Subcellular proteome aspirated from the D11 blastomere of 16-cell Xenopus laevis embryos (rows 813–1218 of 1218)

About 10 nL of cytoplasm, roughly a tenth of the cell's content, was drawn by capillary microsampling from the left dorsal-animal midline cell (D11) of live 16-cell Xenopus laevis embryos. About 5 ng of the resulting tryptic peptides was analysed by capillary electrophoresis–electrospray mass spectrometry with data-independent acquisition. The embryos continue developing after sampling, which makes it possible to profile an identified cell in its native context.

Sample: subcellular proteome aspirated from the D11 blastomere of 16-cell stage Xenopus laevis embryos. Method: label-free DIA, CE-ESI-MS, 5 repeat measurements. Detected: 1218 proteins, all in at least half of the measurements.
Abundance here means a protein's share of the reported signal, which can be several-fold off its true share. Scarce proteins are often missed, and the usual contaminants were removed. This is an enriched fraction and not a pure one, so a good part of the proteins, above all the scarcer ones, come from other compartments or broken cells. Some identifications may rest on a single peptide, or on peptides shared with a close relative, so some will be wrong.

gene	protein name	abundance (ppm)	seen in
rbbp7.L	CAF1C_H4-bd domain-containing protein	96	5/5
eif5a.S	Eukaryotic translation initiation factor 5A	96	5/5
ak2.L	Adenylate kinase 2, mitochondrial	96	5/5
XELAEV_18001974mg	GBP_C domain-containing protein	96	5/5
tollip.L	Uncharacterized protein	96	5/5
slc25a10.L	Mitochondrial dicarboxylate carrier	95	5/5
apoo.L	MICOS complex subunit	95	5/5
pccb.L	MGC68650 protein	94	5/5
METAP2	Methionine aminopeptidase 2	94	5/5
EIF3K	Eukaryotic translation initiation factor 3 subunit K	94	5/5
XELAEV_18030657mg	Uncharacterized protein	94	5/5
atp5pf.S	ATP synthase-coupling factor 6, mitochondrial	94	5/5
XELAEV_18037514mg	AAA domain-containing protein	94	5/5
XELAEV_18031198mg	Beta-galactosidase	94	5/5
XELAEV_18010558mg	Serine/threonine-protein phosphatase PGAM5, mitochondrial	94	5/5
XELAEV_18034852mg	Inorganic diphosphatase	93	5/5
XELAEV_18006221mg	Receptor expression-enhancing protein	93	5/5
eif2a.L	Eukaryotic translation initiation factor 2A	93	5/5
XELAEV_18047701mg	Nucleoside diphosphate kinase	93	5/5
XELAEV_18008388mg	Activated RNA polymerase II transcriptional coactivator p15	93	5/5
ecd.S	ecdysoneless Cell cycle regulator S homeolog isoform X1	93	5/5
eif2a.S	Eukaryotic translation initiation factor 2A	92	5/5
XELAEV_18043255mg	GLYCOSYL_HYDROL_F22_1 domain-containing protein	92	5/5
rpl10.S	Rpl10-prov protein	91	5/5
neu1.L	Exo-alpha-sialidase	91	5/5
XELAEV_18005855mg	CBM20 domain-containing protein	91	5/5
usp7.L	Ubiquitin carboxyl-terminal hydrolase 7	91	5/5
nipsnap2.L	NIPSNAP domain-containing protein	91	5/5
atp5mk.S	ATP synthase membrane subunit K, mitochondrial	90	5/5
XELAEV_18011171mg	Uncharacterized protein	90	3/5
XELAEV_18029833mg	Uncharacterized protein	89	5/5
EIF3A	Eukaryotic translation initiation factor 3 subunit A	89	3/5
hnrnpab.S	Vg1 mRNA binding protein 40	89	5/5
XELAEV_18006105mg	Perilipin	88	5/5
galm.L	Aldose 1-epimerase	88	5/5
XELAEV_18021532mg	Heterogeneous nuclear ribonucleoprotein A0 L homeolog	88	5/5
XELAEV_18029675mg	Uncharacterized protein	87	5/5
ppp2r1b.S	Ppp2r1b protein	87	5/5
uba2.L	SUMO-activating enzyme subunit 2	87	5/5
XELAEV_18014108mg	DNA polymerase delta subunit 3	86	4/5
acadsb.L	Short/branched chain specific acyl-CoA dehydrogenase, mitochondrial	86	5/5
gemin7.L	Gem-associated protein 7	86	5/5
acot13.S	LOC100137631 protein	86	5/5
XELAEV_18009693mg	Thymosin beta	86	5/5
gale.L	UDP-glucose 4-epimerase	85	5/5
plaa.S	Uncharacterized protein	85	5/5
XELAEV_18021944mg	NADH-cytochrome b5 reductase	85	5/5
eif3i.S	Eukaryotic translation initiation factor 3 subunit I	85	5/5
cnpy2.S	MGC80474 protein	85	5/5
c1qbp.S	Complement component 1 Q subcomponent-binding protein, mitochondrial	85	5/5
psmd7.L	MPN domain-containing protein	84	5/5
XELAEV_18037238mg	Pre-mRNA-processing factor 19	83	5/5
ppp3cc.L	Serine/threonine-protein phosphatase	82	5/5
rtn4.S	Reticulon	82	5/5
wars1.S	Tryptophan--tRNA ligase, cytoplasmic	81	5/5
prmt1.L	Type I protein arginine methyltransferase	81	5/5
pdhx.S	Dihydrolipoamide acetyltransferase component of pyruvate dehydrogenase complex	81	5/5
XELAEV_18012963mg	Uncharacterized protein	81	5/5
ddah2.L	Dimethylargininase	81	5/5
XELAEV_18004555mg	Uncharacterized protein	80	5/5
xpnpep1.L	MGC83093 protein	80	5/5
sars1.L	Seryl-tRNA synthetase	80	5/5
aifm2.S	Pyr_redox_2 domain-containing protein	80	5/5
XELAEV_18023498mg	ATP-dependent DNA helicase 2 subunit 1	80	5/5
eif2s2.L	MGC130708 protein	80	5/5
acat2.S	MGC81403 protein	79	5/5
eif3i.L	Eukaryotic translation initiation factor 3 subunit I	79	5/5
XELAEV_18010867mg	3-methylcrotonyl-CoA carboxylase 2	79	5/5
XELAEV_18046110mg	Vesicle-fusing ATPase	78	5/5
XELAEV_18041034mg	Uncharacterized protein	78	5/5
prim1.S	DNA primase	78	5/5
map2k1.S	Protein kinase domain-containing protein	78	5/5
XELAEV_18024092mg	Uncharacterized protein	78	5/5
rtn4.L	Reticulon	77	4/5
ssbp1.S	Single-stranded DNA-binding protein 1-B, mitochondrial isoform X1	77	5/5
agl.S	Glycogen debrancher	76	5/5
XELAEV_18027323mg	Phosphoacetylglucosamine mutase	76	5/5
mrpl12.L	LOC495364 protein	76	5/5
XELAEV_18003901mg	Uncharacterized protein	76	5/5
XELAEV_18026077mg	Beta-soluble NSF attachment protein	76	5/5
l2hgdh.L	DAO domain-containing protein	76	5/5
XELAEV_18026242mg	Uncharacterized protein	75	5/5
anp32e.L	Uncharacterized protein	75	5/5
XELAEV_18007843mg	Vacuolar protein sorting-associated protein 29	75	5/5
ywhaq.L	14_3_3 domain-containing protein	74	5/5
gnai3.S	MGC53612 protein	74	5/5
XELAEV_18028577mg	Lactoylglutathione lyase	74	5/5
XELAEV_18015103mg	CTP synthase	74	5/5
snrpd1.S	Small nuclear ribonucleoprotein Sm D1	74	5/5
DDX5	DEAD box protein 5	74	5/5
rbp2.L	FABP domain-containing protein	74	5/5
ddx1.L	ATP-dependent RNA helicase DDX1	73	5/5
thumpd3.L	THUMP domain-containing protein	73	5/5
ppm1g.L	PPM-type phosphatase domain-containing protein	72	5/5
dync1li1.L	Dynein light intermediate chain	72	5/5
ube2l3.L	LOC446231 protein	72	5/5
XELAEV_18016698mg	Dynamin-1-like protein	71	5/5
dnaja4.1.L	DnaJ heat shock protein family (Hsp40) member A4 L homeolog isoform X1	71	5/5
XELAEV_18013669mg	Uncharacterized protein	71	5/5
ero1a.L	ERO1-like protein alpha	71	5/5
rps2.L	40S ribosomal protein S2	71	5/5
XELAEV_18047272mg	COP9 signalosome complex subunit 8	70	5/5
XELAEV_18040826mg	40S ribosomal protein S27	70	5/5
ndufa6.S	NADH dehydrogenase [ubiquinone] 1 alpha subcomplex subunit 6	70	5/5
nudt19.L	Acyl-coenzyme A diphosphatase NUDT19	69	5/5
thap4.S	THAP-type domain-containing protein	69	5/5
nsfl1c.S	NSFL1 cofactor p47	68	5/5
XELAEV_18002032mg	Uncharacterized protein	68	5/5
pgls.S	6-phosphogluconolactonase	68	5/5
XELAEV_18026974mg	FERM domain-containing protein	68	5/5
lrpprc.L	PPR_long domain-containing protein	68	5/5
XELAEV_18021232mg	UBC core domain-containing protein	67	5/5
XELAEV_180148673mg	Protein kinase domain-containing protein	67	5/5
eef1a2.L	Elongation factor 1-alpha	67	5/5
ndufb9.L	Complex I-B22	67	5/5
XELAEV_18028669mg	Uncharacterized protein	67	5/5
eif3h.L	Eukaryotic translation initiation factor 3 subunit H	67	5/5
capn6.L	Calpain catalytic domain-containing protein	66	5/5
XELAEV_18005498mg	Lipopolysaccharide-responsive and beige-like anchor protein isoform X2	66	5/5
fen1.L	Flap endonuclease 1	66	5/5
XELAEV_18030835mg	Glycylpeptide N-tetradecanoyltransferase	66	5/5
anxa1.1.L	Annexin	66	5/5
pdlim1.S	MGC53685 protein	66	5/5
XELAEV_18015368mg	Uncharacterized protein	65	4/5
slc25a3.S	Phosphate carrier protein, mitochondrial	65	5/5
XELAEV_18040950mg	Pyruvate kinase	65	5/5
csnk2a2.L	Non-specific serine/threonine protein kinase	65	5/5
XELAEV_18047192mg	Alkylglycerone-phosphate synthase	64	4/5
septin11.S	Septin	64	5/5
XELAEV_18021919mg	Catalase	64	5/5
XELAEV_18044733mg	Uncharacterized protein	64	5/5
esd.L	S-formylglutathione hydrolase	64	5/5
XELAEV_18032984mg	Uncharacterized protein	64	5/5
XELAEV_18022235mg	Reticulon	64	5/5
XELAEV_18045974mg	Pyridoxal 5'-phosphate synthase	63	5/5
nars1.S	Asparagine--tRNA ligase	63	5/5
elp3.L	Elongator complex protein 3	63	5/5
LSM4	U6 snRNA-associated Sm-like protein LSm4	63	5/5
XELAEV_18025189mg	Thioredoxin domain-containing protein	62	5/5
rps19.L	40S ribosomal protein S19	62	5/5
sco1.L	Protein SCO1 homolog, mitochondrial	61	5/5
nup155.L	Nup155-prov protein	61	5/5
OSGEP	Probable tRNA N6-adenosine threonylcarbamoyltransferase	61	5/5
EIF6	Eukaryotic translation initiation factor 6	61	5/5
fbp2.L	Fructose-bisphosphatase	61	5/5
ckap5.L	Cytoskeleton-associated protein 5-A-like isoform X2	60	5/5
XELAEV_18039217mg	Valine--tRNA ligase	60	5/5
XELAEV_18006196mg	MHD domain-containing protein	60	5/5
atp5pb.L	ATP synthase subunit b	60	5/5
psmb3.S	Proteasome subunit beta	60	5/5
gspt1.S	Tr-type G domain-containing protein	59	4/5
XELAEV_18018948mg	RNA helicase	59	5/5
XELAEV_18013609mg	IF rod domain-containing protein	59	5/5
XELAEV_18026440mg	Ribosomal_L2_C domain-containing protein	58	5/5
btf3l4.L	Transcription factor BTF3	58	5/5
c3.L	Complement C3	58	5/5
XELAEV_18010298mg	DUF1731 domain-containing protein	58	5/5
oga.L	Protein O-GlcNAcase	58	5/5
XELAEV_18010314mg	DNA-(apurinic or apyrimidinic site) endonuclease	58	5/5
psma4.S	Proteasome subunit alpha type	57	5/5
XELAEV_18011191mg	Cystathionine beta-synthase	57	5/5
plgrkt.L	plasminogen receptor (KT)	57	5/5
ap1b1.L	AP complex subunit beta	57	5/5
cryzl1.L	MGC79085 protein	56	5/5
cbx1.L	Chromobox 1 S homeolog isoform X1	56	5/5
slc25a3.L	Phosphate carrier protein, mitochondrial	56	4/5
rab18.S	RAB18 protein	56	4/5
cltc.S	Clathrin heavy chain	56	5/5
XELAEV_18043328mg	Glycylpeptide N-tetradecanoyltransferase	56	5/5
amt.L	Aminomethyltransferase	56	5/5
ndufab1.L	Acyl carrier protein	56	5/5
XELAEV_18040776mg	Glycosylated lysosomal membrane protein B	56	5/5
XELAEV_18046471mg	UBX domain-containing protein	55	5/5
rap1b.L	Uncharacterized protein	55	5/5
XELAEV_18025194mg	Uroporphyrinogen decarboxylase	55	5/5
fam98a.L	MGC80361 protein	55	5/5
bsg.L	Basigin	55	5/5
aldh16a1.L	Aldehyde dehydrogenase family 16 member A1	54	5/5
XELAEV_18041787mg	Isocitrate dehydrogenase	54	5/5
XELAEV_18015940mg	PIPK domain-containing protein	54	5/5
hadhb.S	Trifunctional enzyme subunit beta, mitochondrial	54	5/5
atp5pd.S	ATP synthase subunit d, mitochondrial	53	5/5
ublcp1.S	Nuclear proteasome inhibitor UBLCP1	53	4/5
mecr.L	PKS_ER domain-containing protein	53	5/5
XELAEV_18007442mg	Uncharacterized protein	53	5/5
gna13.L	Guanine nucleotide-binding protein subunit alpha-13	53	5/5
atp6v1h.S	V-type proton ATPase subunit H	53	4/5
XELAEV_18023586mg	Uncharacterized protein	52	5/5
XELAEV_18009694mg	Uncharacterized protein	52	5/5
XELAEV_18028191mg	Uncharacterized protein	52	5/5
cops3.S	COP9 signalosome complex subunit 3	52	5/5
map4.S	Microtubule-associated protein	52	5/5
dhx15.L	RNA helicase	52	5/5
XELAEV_18035290mg	SASA domain-containing protein	51	5/5
fntb.L	Protein farnesyltransferase subunit beta	51	5/5
XELAEV_18005901mg	UBA_e1_C domain-containing protein	51	5/5
abce1.L	ATP-binding cassette sub-family E member 1	51	5/5
XB5807236.L	MGC68519 protein	51	5/5
uqcrb.S	Cytochrome b-c1 complex subunit 7	51	5/5
eif3m.L	Eukaryotic translation initiation factor 3 subunit M	50	5/5
XELAEV_18019794mg	Acylglycerol kinase, mitochondrial	50	5/5
rpl15.L	Ribosomal protein L15	50	5/5
mycbp.L	c-Myc-binding protein	50	5/5
igf2bp3.L	Uncharacterized protein	49	5/5
dync1i2.L	Cytoplasmic dynein 1 intermediate chain 2	49	5/5
gpx7.S	Glutathione peroxidase	49	5/5
amdhd2.L	N-acetylglucosamine-6-phosphate deacetylase	49	5/5
XELAEV_18037944mg	Endothelin-converting enzyme 1	49	5/5
XELAEV_18046656mg	Protein NDRG3	48	5/5
XELAEV_18030528mg	Microtubule-associated protein	48	3/5
XELAEV_18036990mg	Uncharacterized protein	48	5/5
acsl3.L	long-chain-fatty-acid--CoA ligase	48	5/5
XELAEV_18007023mg	Phosphoenolpyruvate carboxykinase (GTP)	47	5/5
XELAEV_18027896mg	Coatomer subunit beta'	47	5/5
acads.L	Acads protein	47	5/5
XELAEV_18015572mg	Hflx-type G domain-containing protein	47	5/5
ccdc124.L	Coiled-coil domain-containing protein 124-A isoform X1	47	5/5
XELAEV_180257052mg	Aminotran_1_2 domain-containing protein	47	5/5
rps13.L	40S ribosomal protein S13	46	5/5
PROSC	Pyridoxal phosphate homeostasis protein	46	5/5
cdc42.S	Cell division control protein 42 homolog	46	3/5
pak3.L	Serine/threonine-protein kinase PAK 3	46	5/5
rab32.S	Ras-related protein Rab	46	4/5
gpx1.L	Glutathione peroxidase	45	4/5
hmgb1.L	High mobility group protein 1	45	5/5
XELAEV_18020799mg	Uncharacterized protein	45	5/5
XELAEV_18012678mg	AP complex subunit beta	45	5/5
naa15.S	NMDA receptor regulated 1-like	45	5/5
XELAEV_18009192mg	PPIase cyclophilin-type domain-containing protein	45	5/5
XELAEV_18040957mg	Uncharacterized protein	45	4/5
ppp1cc.L	Serine/threonine-protein phosphatase	44	4/5
XELAEV_18038887mg	Large ribosomal subunit protein eL39	44	5/5
rtraf.L	RNA transcription, translation and transport factor protein	44	5/5
copb1.S	Coatomer subunit beta	44	5/5
bckdha.L	2-oxoisovalerate dehydrogenase subunit alpha	44	5/5
ndufa1.L	Complex I-MWFE	44	5/5
XELAEV_18027786mg	Phenylalanyl-tRNA synthetase beta subunit	44	5/5
nap1l4.S	Nucleosome assembly protein 1-like 4 isoform X2	44	5/5
galc.L	Galactocerebrosidase	44	4/5
XELAEV_18033949mg	NudC domain-containing protein 1	44	5/5
XELAEV_18041192mg	Cytoplasmic dynein 1 heavy chain 1	43	5/5
XELAEV_18036194mg	DNA polymerase	43	5/5
XELAEV_18020987mg	cAMP-dependent protein kinase type II-alpha regulatory subunit	43	4/5
capza2.S	F-actin-capping protein subunit alpha	43	5/5
XELAEV_18035701mg	Uncharacterized protein	43	5/5
XELAEV_18009122mg	ADP/ATP translocase	43	5/5
mgc147117.S	MGC131374 protein	43	5/5
ipo5.L	Karyopherin-beta 3 variant	42	5/5
XELAEV_18023185mg	Enoyl-CoA hydratase domain-containing protein 2, mitochondrial isoform X1	42	5/5
XELAEV_18012800mg	AAA domain-containing protein	42	5/5
ipo4.L	Importin N-terminal domain-containing protein	42	5/5
XELAEV_18013725mg	Heat shock 110 kDa protein	42	5/5
XELAEV_18039747mg	Uncharacterized protein	42	5/5
ndufs5.L	Complex I-15 kDa	42	5/5
psmd5.L	26S proteasome non-ATPase regulatory subunit 5	42	5/5
rcc2.L	Uncharacterized protein	42	5/5
tbcb.S	Tubulin-folding cofactor B	42	5/5
magoh.L	Uncharacterized protein	41	4/5
dnaja1.L	Dnaja1-prov protein	41	4/5
exosc6.L	RNase_PH domain-containing protein	41	4/5
cox15.S	Cytochrome c oxidase assembly protein COX15 homolog	40	4/5
ppm1a.L	PPM-type phosphatase domain-containing protein	39	5/5
mgc107841.L	Uncharacterized protein LOC446287 isoform X1	39	5/5
XELAEV_18012778mg	Uncharacterized protein	39	5/5
XELAEV_18033740mg	Uncharacterized protein	39	5/5
XELAEV_18043844mg	PKS_ER domain-containing protein	39	5/5
LOC495046	Calcium-transporting ATPase	39	5/5
XELAEV_18022251mg	Uncharacterized protein	38	5/5
XELAEV_18003113mg	Synaptobrevin-2	38	3/5
XELAEV_18014073mg	Piwi-like protein 1	38	4/5
ola1.S	Obg-like ATPase 1	38	5/5
cnpy2.L	Saposin B-type domain-containing protein	38	5/5
XELAEV_18024202mg	Neutral alpha-glucosidase AB	38	5/5
XELAEV_18015540mg	Tr-type G domain-containing protein	37	5/5
XELAEV_18021771mg	Uncharacterized protein	37	5/5
nudt5.L	MGC83500 protein	37	5/5
hnrnpr.S	Heterogeneous nuclear ribonucleoprotein Q isoform X1	36	5/5
XELAEV_18042446mg	Carn_acyltransf domain-containing protein	36	5/5
trim69.1.L	Nuclear factor 7, brain-like	36	5/5
gnpda2.L	Glucosamine-6-phosphate isomerase	36	4/5
coq3.L	Ubiquinone biosynthesis O-methyltransferase, mitochondrial	36	5/5
myl6.L	MGC84744 protein	36	5/5
XELAEV_18006488mg	Uncharacterized protein	36	5/5
cope.L	Coatomer subunit epsilon	36	5/5
nle1.S	Notchless protein homolog 1	35	5/5
XELAEV_18042961mg	DZF domain-containing protein	35	4/5
tfg.L	PB1 domain-containing protein	35	3/5
rps9.L	40S ribosomal protein S9	35	5/5
XELAEV_18038786mg	Prefoldin subunit 3	34	4/5
XELAEV_18034567mg	Serine/threonine-protein phosphatase 2A 55 kDa regulatory subunit B	34	5/5
XELAEV_18012670mg	Aldehyde dehydrogenase	34	5/5
septin6.L	Septin	34	5/5
ppm1b.L	PPM-type phosphatase domain-containing protein	34	5/5
eif4enif1.S	Eukaryotic Translation initiation factor 4E Nuclear import factor 1 S homeolog isoform X3	33	5/5
XELAEV_18030705mg	Isopentenyl-diphosphate Delta-isomerase	33	5/5
ogdh.L	Oxoglutarate dehydrogenase (succinyl-transferring)	33	5/5
XELAEV_18042893mg	Complex I-49kD	32	5/5
XELAEV_18026690mg	Uncharacterized protein	32	5/5
dhtkd1.L	Oxoglutarate dehydrogenase (succinyl-transferring)	32	5/5
XELAEV_18012492mg	t-SNARE coiled-coil homology domain-containing protein	32	4/5
XELAEV_18000336mg	Elongin-C	32	4/5
ube3a.L	Ubiquitin-protein ligase E3A	31	4/5
cpt2.S	Carn_acyltransf domain-containing protein	31	5/5
pgrmc1.L	MGC79067 protein	31	5/5
lrrc47.L	MGC68895 protein	31	5/5
gins4	DNA replication complex GINS protein SLD5	30	5/5
npm2.S	Nucleoplasmin domain-containing protein	30	4/5
cast.S	Calpain inhibitor	30	3/5
ndufa7.L	Complex I-B14.5a	30	5/5
cyb5a.S	Cytochrome b5 heme-binding domain-containing protein	30	5/5
snx2.L	Sorting nexin-2	29	4/5
mthfd1.L	C-1-tetrahydrofolate synthase, cytoplasmic	29	5/5
XELAEV_18009401mg	Inorganic diphosphatase	29	4/5
psmb4.S	Proteasome subunit beta	28	4/5
XELAEV_18046077mg	Glycylpeptide N-tetradecanoyltransferase	28	4/5
atp5f1c.L	ATP synthase subunit gamma	28	3/5
XELAEV_18022656mg	Uncharacterized protein	28	4/5
cul3.L	CULLIN_2 domain-containing protein	28	5/5
XELAEV_18026808mg	Uncharacterized protein	28	4/5
XELAEV_18004060mg	Abhydrolase_2 domain-containing protein	28	5/5
isoc2.S	Isochorismatase domain-containing protein	27	5/5
krtcap2.L	Dolichyl-diphosphooligosaccharide--protein glycosyltransferase subunit KCP2	27	4/5
drg2.S	Developmentally regulated GTP-binding protein drg2	27	4/5
mrrf.L	RRF domain-containing protein	27	5/5
XELAEV_18027049mg	Protein-L-isoaspartate O-methyltransferase	26	5/5
XELAEV_18026270mg	Calcium-activated neutral proteinase 2	26	5/5
pak2.L	Non-specific serine/threonine protein kinase	26	3/5
atp6v1f.L	V-type proton ATPase subunit F	26	5/5
vta1.L	MGC84207 protein	25	5/5
lrrc40.L	Uncharacterized protein	25	5/5
glrx5.S	Glutaredoxin domain-containing protein	25	5/5
XELAEV_18014489mg	Sodium/potassium-transporting ATPase subunit alpha	25	4/5
psmd9.L	26S proteasome non-ATPase regulatory subunit 9	24	4/5
cotl1.S	ADF-H domain-containing protein	24	5/5
XELAEV_18008466mg	Mothers against decapentaplegic homolog	24	4/5
XELAEV_18041037mg	Proteasome subunit alpha type	24	4/5
XELAEV_18014576mg	MPN domain-containing protein	23	4/5
eif4g1.L	Eukaryotic translation initiation factor 4 gamma 1 isoform X2	23	4/5
XELAEV_18044412mg	X-ray repair cross-complementing protein 5	23	5/5
XELAEV_18006928mg	Uncharacterized protein	23	5/5
MGC80700	60S ribosomal protein L21	23	3/5
nfs1.L	Cysteine desulfurase, mitochondrial	23	4/5
XELAEV_18027773mg	Serine protease K12H4.7 isoform X1	23	3/5
XELAEV_18045969mg	Uncharacterized protein	22	5/5
XB5997770.L	Protein-L-isoaspartate O-methyltransferase	22	3/5
XELAEV_18021791mg	Importin N-terminal domain-containing protein	22	5/5
XELAEV_18042144mg	26S proteasome non-ATPase regulatory subunit 10	22	5/5
XELAEV_18043370mg	Vesicle-fusing ATPase	21	5/5
XELAEV_18020022mg	Nucleophosmin	21	4/5
arpc1a-b/arpc1a-a	Actin-related protein 2/3 complex subunit 1A-B	21	4/5
plbd2.L	Phospholipase B-like	21	5/5
dctn4.L	Dynactin subunit 4	20	3/5
ddx6.S	RNA helicase	20	5/5
wdr61.L	Superkiller complex protein 8	19	5/5
atp6v1a.S	H(+)-transporting two-sector ATPase	19	4/5
XELAEV_18022090mg	AP-2 complex subunit alpha	18	4/5
XELAEV_18023421mg	Dihydrolipoamide acetyltransferase component of pyruvate dehydrogenase complex	18	4/5
ncstn.L	Nicastrin	17	3/5
ppp1r7.L	Protein phosphatase 1 regulatory subunit 22	17	4/5
abcd1.L	ATP-binding cassette sub-family D member 1	17	4/5
tbcd.L	Tubulin-specific chaperone D	17	4/5
XELAEV_18015328mg	CAF1C_H4-bd domain-containing protein	17	3/5
psmd11.S	PCI domain-containing protein	17	4/5
XELAEV_18022120mg	Calcium-activated neutral proteinase 1	17	5/5
XELAEV_18028877mg	RNA helicase	16	5/5
XELAEV_18036368mg	Protein-arginine deiminase	16	5/5
XELAEV_18026319mg	Protein LBH	16	4/5
tacc3.L	TACC_C domain-containing protein	16	4/5
pdcd4.L	Programmed cell death protein 4	16	3/5
XELAEV_18012041mg	Ras-related GTP-binding protein	16	5/5
XELAEV_18036192mg	AP-2 complex subunit alpha	15	4/5
XELAEV_18019805mg	Uncharacterized protein	15	4/5
ilf3.L	Interleukin enhancer-binding factor 3-B isoform X1	15	4/5
plaa.L	LOC100158335 protein	15	4/5
acox1.L	Acyl-coenzyme A oxidase	15	4/5
pmpca.L	Alpha-MPP	15	4/5
lonp1.L	Lon protease homolog, mitochondrial	15	4/5
acad8.L	MGC64378 protein	15	3/5
vps4b.L	Vesicle-fusing ATPase	15	5/5
hypk.L	HYPK_UBA domain-containing protein	15	3/5
dlst.S	Dihydrolipoyllysine-residue succinyltransferase component of 2-oxoglutarate dehydrogenase complex, mitochondrial	14	4/5
XELAEV_18015031mg	Uncharacterized protein	14	5/5
myl12b.L	Cytoplasmic myosin II regulatory light chain	14	4/5
sec24a.L	Protein transport protein Sec24A	13	5/5
XELAEV_18000475mg	Isochorismatase domain-containing protein	13	4/5
man2c1.L	Alpha-mannosidase	13	5/5
XELAEV_18032088mg	MPN domain-containing protein	13	3/5
paics.1.S	Multifunctional protein ADE2	13	4/5
nudt5.S	Nudix hydrolase domain-containing protein	13	5/5
usp5.L	Ubiquitin carboxyl-terminal hydrolase	12	3/5
atp2a2.S	Calcium-transporting ATPase	12	3/5
mms19.L	MMS19 nucleotide excision repair protein	11	4/5
XELAEV_18027895mg	Uncharacterized protein	11	5/5
nsun2.S	NOL1/NOP2/Sun domain family member 2	11	3/5
srsf2.L	Serine/arginine-rich splicing factor 2	10	3/5
trmt6.L	tRNA (adenine(58)-N(1))-methyltransferase non-catalytic subunit TRM6	10	5/5
erlin2.S	PHB domain-containing protein	9.7	3/5
XELAEV_18037152mg	Calcium/calmodulin-dependent protein kinase	9.6	3/5
dynll1.L	Dynein light chain	9.4	4/5
XELAEV_18031818mg	Uncharacterized protein	8.9	3/5
anp32e.S	MGC114736 protein	8.5	4/5
XELAEV_18024107mg	PRA1 family protein	8	4/5
XELAEV_18024851mg	NEDD8-activating enzyme E1 regulatory subunit	7.9	3/5
XELAEV_180352611mg		6.7	4/5
XELAEV_18028040mg	Uncharacterized protein	5.8	3/5
XELAEV_18039634mg	40S ribosomal protein S29	5.2	5/5